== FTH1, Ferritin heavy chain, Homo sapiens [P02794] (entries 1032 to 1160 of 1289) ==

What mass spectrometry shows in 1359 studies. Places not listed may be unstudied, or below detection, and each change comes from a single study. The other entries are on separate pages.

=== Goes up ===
- 1 mM FAC with copper vs untreated — human Huh7 hepatoma cells — 3.4-fold (n=4)
- 10 mM FAC with copper vs untreated — human Huh7 hepatoma cells — 2.3-fold (n=4)
- day 7 vs day 0 of differentiation — human imBMEP-A immortalized bone marrow erythroid progenitor cells — 3.4-fold (n=8)
- Inflachromene (5 days) vs untreated — proliferative early-passage human IMR90 lung fibroblasts — 9.2-fold (n=3)
- DMAG-17 (3 days) vs untreated — proliferative early-passage human IMR90 lung fibroblasts — 1.6-fold (n=3)
- serum starvation (0.01% FBS, 1 day) vs complete medium — proliferative early-passage human IMR90 lung fibroblasts — 2.4-fold (n=3)
- FAM134C-GFP expression vs wild type — human H9 embryonic stem cell-derived induced neurons at day 12 of differentiation — 1.5-fold (n=3)
- aneurysm tissue without thrombus vs control aorta — infrarenal abdominal aorta tissue from human adults — 12-fold (n=5)
- pro-fibrotic conditions (no bFGF, higher seeding density) vs control (bFGF) — decellularized extracellular matrix deposited by iPSC-derived cardiac fibroblasts — 2.6-fold (n=3)
- day 17 of differentiation vs day 0 — human induced pluripotent stem cells differentiated into keratinocytes in culture — 2.6-fold (n=5)
- IFNγ plus LPS (48 h) vs untreated — macrophages differentiated from human induced pluripotent stem cells — 1.6-fold (n=3)
- IFNγ plus LPS vs IL-4 (48 h) — macrophages differentiated from human induced pluripotent stem cells — 1.7-fold (n=3)
- activation for 18 h vs unstimulated — human Jurkat T cells — 1.5-fold (n=3)
- pitavastatin plus GGPP vs pitavastatin alone, in BRAF-inhibitor resistant cells — human K029A melanoma cells — 1.4-fold (n=3)
- MYLIP knockdown vs non-targeting control — lysosomes isolated by Lyso-IP from human K562 CRISPRi cells (total lysosomal extract) — 1.9-fold (n=3)
- ATP6V1E1 knockdown vs non-targeting control — lysosomes isolated by Lyso-IP from human K562 CRISPRi cells (total lysosomal extract) — 2.5-fold (n=3)
- chromophobe renal cell carcinoma tumour vs adjacent healthy kidney tissue — adjacent non-tumour kidney tissue from patients with chromophobe renal cell carcinoma — 5.3-fold (n=10)
- day 34 vs day 22 of differentiation — kidney organoids differentiated from human induced pluripotent stem cells — 2-fold (n=3)
- aortic valve stenosis vs mitral valve regurgitation — left ventricular myocardial tissue of human adults — 1.9-fold (n=17)
- severe alcohol-related hepatitis vs healthy liver — RIPA-soluble protein fraction of human liver tissue — 3.7-fold (n=11)
- alcohol-related cirrhosis vs healthy liver — RIPA-soluble protein fraction of human liver tissue — 5.9-fold (n=11)
- apalutamide-resistant vs parental — human LNCaP prostate cancer cells grown as 3D organoids in matrix — 1.6-fold (n=4)
- compound T (48 h) vs DMSO — human LNCaP cells — 2-fold (n=3)
- day 15 of differentiation vs day 0, wild type — human LUHMES cells differentiated towards neurons in culture — 2.4-fold (n=3)
- CL1-5 cell line vs CL1-0 cell line — membrane proteins from human lung adenocarcinoma cell lines — 12-fold (n=3)
- fibrotic honeycomb airways vs non-fibrotic control airways — airway cells laser-microdissected from human lung tissue sections — 2.2-fold (n=6)
- M1 macrophages vs monocytes — monocyte-derived myeloid cells from healthy human blood donors vs monocytes from healthy human blood donors — 11-fold (n=3)
- M2 macrophages vs monocytes — monocyte-derived myeloid cells from healthy human blood donors vs monocytes from healthy human blood donors — 6.5-fold (n=3)
- co-culture with neural progenitor cells vs spheroids alone — human MCF-7 breast cancer cells FACS-sorted from 3D spheroids — 2.9-fold (n=4)
- IFNγ (250 U/ml, 48 h) vs untreated — human MD55A3 melanoma cells — 2.2-fold (n=2)
- CD44 siRNA knockdown vs control — human MDA-MB-231 breast cancer cells — 1.5-fold (n=3)
- palbociclib (7 days) vs DMSO, in serum-containing medium — human MDA-MB-231 breast cancer cells — 2.9-fold (n=2)
- palbociclib (7 days) vs DMSO, serum-free medium for the last 24 h — human MDA-MB-231 breast cancer cells — 2-fold (n=3)
- palbociclib (7 days) vs DMSO — serum-free culture medium of human MDA-MB-231 breast cancer cells — 1.3-fold (n=3)
- actinomycin D (18 h) vs untreated — human MDA-MB-231 breast cancer cells — 2.3-fold (n=5)
- CPYPP (10 µM, 24 h) vs untreated — human MDA-MB-435 cells — 2-fold (n=2)
- CP-456773 (125 µg/mL, 24 h) vs untreated — human MOLM-13 acute myeloid leukemia cells — 1.3-fold (n=3)
- 100 nM crenolanib vs DMSO control — human MOLM-14 acute myeloid leukemia cells — 2-fold (n=3)
- crenolanib plus HPI-1 combination vs DMSO control — human MOLM-14 acute myeloid leukemia cells — 1.4-fold (n=3)
- IFN-γ (48 h) vs no IFN-γ, both with PTP4A1 siRNA — human NCI-H1944 lung adenocarcinoma cells — 1.5-fold (n=3)
- day 120 vs day 40 in hSYN1::dTomato+ neurons — hSYN1::dTomato-positive cells FACS-sorted from telencephalic organoids grown from human H9 dual reporter stem cells — 2-fold (n=3)
- neutrophils from G-CSF-treated donors vs healthy donors — cytosol of neutrophils from human blood — 49-fold (n=3)
- EZH2 inhibitor vs DMSO — human OCI-Ly18 diffuse large B cell lymphoma cells — 1.6-fold (n=4)
- DOT1L inhibitor plus EZH2 inhibitor vs DMSO — human OCI-Ly18 diffuse large B cell lymphoma cells — 2.8-fold (n=4)
- EZH2 inhibitor vs DMSO — human OCI-Ly7 diffuse large B cell lymphoma cells — 1.5-fold (n=4)
- ATG9A knockout vs sgGAL4 control — human OVCAR-8 ovarian cancer cells — 2.3-fold (n=3)
- P3H1 siRNA vs control siRNA — human PANC-1 pancreatic cancer cells — 2.2-fold (n=3)
- pancreatic ductal adenocarcinoma vs normal — formalin-fixed paraffin-embedded pancreas tissue from people — 2.5-fold (n=9)
- 5 uM brequinar (24 h) vs DMSO — human PaTu-8988T pancreatic cancer cells — 1.7-fold (n=3)
- compound T (48 h) vs DMSO — human PC3 cells — 1.5-fold (n=3)
- cisplatin-induced drug-resistant cells vs parental — single human PC3 prostate cancer cells — 3.1-fold (n=72)
- β-boswellic acid (50 µM, 48 h) vs untreated — human PC-3 prostate cancer cells — 2.3-fold (n=3)
- ZNF217 knockout vs wild type — human RC-K8 lymphoma cell clones — 1.4-fold (n=4)
- differentiated vs undifferentiated, wild type — human SH-SY5Y neuroblastoma cells — 2.5-fold (n=3)
- heterozygous USP7 knockout vs wild type, undifferentiated — human SH-SY5Y neuroblastoma cells — 1.7-fold (n=3)
- FT671 vs DMSO, undifferentiated — human SH-SY5Y neuroblastoma cells — 2.4-fold (n=3)
- differentiation for 10 days vs undifferentiated, wild type — human SH-SY5Y neuroblastoma cells — 1.8-fold (n=3)
- 3D culture vs 2D culture — human SK-HEP-1 hepatocellular carcinoma cells — 2-fold (n=4)
- CDS2 knockout vs control sgRNA — human SK-MEL-2 melanoma cells — 1.9-fold (n=4)
- VZV infection (22 h) vs uninfected — human SK-N-BE2 neuroblastoma cells — 1.5-fold (n=4)
- hypoxia vs normoxia, both at pH 7.4 — human SW1222 colorectal cancer cells — 1.7-fold (n=3)
- hypoxia vs normoxia, both at pH 6.4 — human SW1222 colorectal cancer cells — 11-fold (n=3)
- acidic pH 6.4 vs pH 7.4, both in hypoxia — human SW1222 colorectal cancer cells — 10-fold (n=3)
- early-onset Alzheimer's disease vs age-matched cognitively unimpaired younger controls — post-mortem middle temporal lobe grey matter from human donors — 1.8-fold (n=11)
- LPS (100 ng/ml, 8 h) vs unstimulated — PMA-differentiated human THP-1 cells expressing dCas9-KRAB (CRISPRi) — 1.6-fold (n=6)
- M1 polarisation (IFN-γ and LPS) vs unpolarised M0 — serum-free conditioned medium from PMA-differentiated human THP-1 macrophages — 2.7-fold (n=3)
- PMA-differentiated M0 macrophages vs undifferentiated THP-1 monocytes — PMA-differentiated human THP-1 macrophages vs human THP-1 cells — 2.4-fold (n=3)
- H-RAS G12V transformed vs immortalized parent line — human TIG-3 diploid fibroblasts and lines derived from them — 2.8-fold (n=4)
- Nutlin-3a (24 h) vs DMSO, in parental cells — human U2OS osteosarcoma cells — 1.9-fold (n=10)
- Nutlin-3a (24 h) vs DMSO, in RFX7 knock-out cells — human U2OS osteosarcoma cells — 2.8-fold (n=10)
- Bardoxolone vs DMSO — human U2OS cells — 1.6-fold (n=4)
- 1 mM glyoxal (48 h) vs untreated — primary human umbilical vein endothelial cells (HUVEC) — 2.3-fold (n=4)
- 1 mM glyoxal (48 h) vs untreated — primary human umbilical vein endothelial cells (HUVEC) cultured in vitro — 1.7-fold (n=4)
- TBXT-inhibiting DARPin D4 vs control DARPin E3_5, both with non-targeting sgRNA — human UM-Chor1 chordoma cells expressing Cas9 — 4.5-fold (n=3)
- TBXT-inhibiting DARPin D4 vs control DARPin E3_5, both with IGFBP3 knockout — human UM-Chor1 chordoma cells expressing Cas9 — 4.6-fold (n=3)
- TA shRNA knockdown vs no knockdown, both with doxycycline for 9 days — human WaGa Merkel cell carcinoma cells — 2.3-fold (n=3)
- aging vs control — human WI-38 fibroblast cells — 3-fold

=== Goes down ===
- 22Rv1 prostate cancer cells vs benign RWPE-1 cells, both in MEM — human 22Rv1 prostate cancer cells vs human RWPE-1 benign prostate epithelial cells — 3.9-fold (n=3)
- thalidomide-degrader-resistant vs parental — human A1847 ovarian cancer cells — 3.2-fold (n=4)
- A922500 (DGAT1 inhibitor, 72 h) vs untreated — human A375 melanoma cells — 2.7-fold (n=3)
- riboflavin-deficient vs 1 µM riboflavin medium, 96 h — human A375 melanoma cells — 1.6-fold (n=5)
- NS1 G184R vs NS1 G184 virus (F103/M106 background) — human A549 cells — 1.7-fold (n=6)
- A. baumannii outer membrane vesicles (100 μg/ml, 3 h) vs PBS — human A549 lung epithelial cells — 1.6-fold (n=5)
- day 13 vs day 7 of culture, cells from healthy lungs — primary human alveolar type 2 epithelial cells cultured in decellularized human lung slices (newly synthesized proteins) — 2.7-fold (n=5)
- term vs second trimester gestation — extracellular vesicles isolated from human amniotic fluid — 3-fold (n=6)
- CHIR99021 vs untreated — concentrated conditioned medium of human bone marrow-derived multipotent stromal cells cultured in serum-free medium — 1.6-fold (n=4)
- BT-549 triple-negative breast cancer cells vs non-tumorigenic MCF-10A cells — human BT-549 breast cancer cells vs human MCF-10A breast epithelial cells — 2.5-fold (n=9)
- 3D culture vs 2D culture — human C3A hepatocellular carcinoma cells — 2.9-fold (n=3)
- development group (neonates and infants) vs children and adults — brain microvessels isolated from post-mortem human cortex — 24-fold (n=10)
- 48 h after BCR stimulation vs before stimulation — primary chronic lymphocytic leukemia B cells from peripheral blood of patients, cultured ex vivo — 1.6-fold (n=6)
- 96 h after BCR stimulation vs before stimulation — primary chronic lymphocytic leukemia B cells from peripheral blood of patients, cultured ex vivo — 2.2-fold (n=6)
- Plasmax vs DMEM culture medium — human CRL-1620 brain cancer cells — 2.9-fold (n=3)
- STM METTL3 inhibitor vs DMSO — secreted proteins in conditioned medium of cultured human cells — 1.9-fold (n=4)
- doxycycline-induced anti-PRSS35 shRNA vs anti-PRSS35 shRNA without doxycycline (DMSO) — extracellular matrix purified from cultured human dermal fibroblasts with inducible shRNA, treated with sorbitol — 2.1-fold (n=3)
- rosiglitazone vs solvent control — adipocytes differentiated in culture from stromal vascular fraction cells of human subcutaneous adipose tissue — 2.4-fold (n=7)
- 40 µM berberine vs DMSO control — human DLD-1 colon cancer cells — 2.2-fold (n=3, technical repeats)
- embryoid bodies vs iPSCs — embryoid bodies differentiated from human hi12 iPSCs vs human hi12 induced pluripotent stem cells — 3.1-fold (n=3)
- embryoid body differentiation vs undifferentiated stem cells — embryoid bodies differentiated from human H9 embryonic stem cells vs human H9 embryonic stem cells — 3-fold (n=3)
- embryoid body differentiation vs undifferentiated stem cells — embryoid bodies differentiated from human HS980 embryonic stem cells vs human HS980 embryonic stem cells — 1.7-fold (n=3)
- neoplastic parenchyma vs histologically healthy acinar parenchyma — microdissected parenchymal regions of pancreas from pancreatic ductal adenocarcinoma patients — 2.8-fold (n=9)
- HSV-1 RF (3 h) vs mock — nuclear fraction of primary human foreskin fibroblasts — 2.6-fold (n=3)
- V8 protease (24 h) vs vehicle control — culture medium of human HaCaT keratinocytes — 4.1-fold (n=5)
- YME1L siRNA vs control siRNA, in wild type — mitochondria isolated from human HEK293 cells — 1.5-fold (n=3)
- TSPAN2 overexpression vs CD63 overexpression — extracellular vesicles from human HEK-293T cells — 1.9-fold (n=3)
- CRISTA (SMIM26) knockout vs scramble control — mitochondria isolated from human HEK293T cells — 2.3-fold (n=4)
- HNF4A DNA-binding domain deletion vs wild type, at day 16 — immature hepatocytes (day 16 of differentiation) derived from human embryonic stem cells — 2.1-fold (n=4)
- testosterone, follistatin and myokine cocktail combined vs untreated — human embryonic stem cell-derived skeletal muscle myotubes (GENEA016 line) differentiated in culture — 2-fold (n=3)
- follistatin vs untreated — human embryonic stem cell-derived skeletal muscle myotubes (GENEA016 line) differentiated in culture — 1.6-fold (n=3)
- HCMV infection (72 h) vs mock, in wild-type cells — human HFF-1 foreskin fibroblasts — 1.6-fold (n=4)
- vaccinia virus 12 h vs 18 h mock — human HFFF-TERT fibroblasts — 1.3-fold (n=3)
- vaccinia virus 18 h vs 18 h mock — human HFFF-TERT fibroblasts — 1.4-fold (n=3)
- MVA infection (18 h) vs mock-infected — human HFFF-TERT telomerase-immortalised foreskin fibroblasts — 1.5-fold (n=2)
- miR-940 overexpression vs control pre-miR transfection — human HT-1080 fibrosarcoma cells — 1.6-fold (n=4)
- induced hepatocytes vs iPSCs, both control — induced hepatocytes differentiated from human iPSCs in culture vs human induced pluripotent stem cells — 1.7-fold (n=5)
- day 4 vs day 0 of neuronal differentiation — H9 human embryonic stem cells differentiating into induced neurons by NGN2 induction — 2.3-fold (n=2)
- day 6 vs day 0 of neuronal differentiation — H9 human embryonic stem cells differentiating into induced neurons by NGN2 induction — 2.3-fold (n=2)
- day 8 vs day 0 of neuronal differentiation — H9 human embryonic stem cells differentiating into induced neurons by NGN2 induction — 1.8-fold (n=2)
- day 10 vs day 0 of neuronal differentiation — H9 human embryonic stem cells differentiating into induced neurons by NGN2 induction — 1.5-fold (n=2)
- day 12 vs day 0 of neuronal differentiation — H9 human embryonic stem cells differentiating into induced neurons by NGN2 induction — 1.6-fold (n=2)
- day 40 neurons vs undifferentiated iPSCs — human iPSC-derived NGN2-induced glial-free excitatory neurons (igNeurons) differentiated from iPSCs — 1.6-fold (n=3)
- iPSC 201B7 vs parental dermal fibroblasts — human induced pluripotent stem cells 201B7 vs human dermal fibroblasts HDF1388 in culture — 3-fold (n=3)
- JC polyomavirus infection (day 28) vs mock infection — small extracellular vesicles from the supernatant of human iPSC-derived astrocytes — 2.7-fold (n=4)
- day 60 vs day 5 of maturation, cTnC D65A mutant — human iPSC-derived cardiomyocytes — 6-fold (n=3)
- passage 0 vs day 17 of differentiation — human induced pluripotent stem cells differentiated into keratinocytes in culture — 7.1-fold (n=5)
- day 3 of neuronal differentiation vs undifferentiated iPSCs — human KOLF2.1J iPSCs differentiated into neurons in culture — 3.3-fold (n=5)
- day 7 of neuronal differentiation vs undifferentiated iPSCs — human KOLF2.1J iPSCs differentiated into neurons in culture — 5.3-fold (n=5)
- day 10 of neuronal differentiation vs undifferentiated iPSCs — human KOLF2.1J iPSCs differentiated into neurons in culture — 6.6-fold (n=5)
- day 14 of neuronal differentiation vs undifferentiated iPSCs — human KOLF2.1J iPSCs differentiated into neurons in culture — 5.2-fold (n=5)
- day 21 of neuronal differentiation vs undifferentiated iPSCs — human KOLF2.1J iPSCs differentiated into neurons in culture — 4.4-fold (n=5)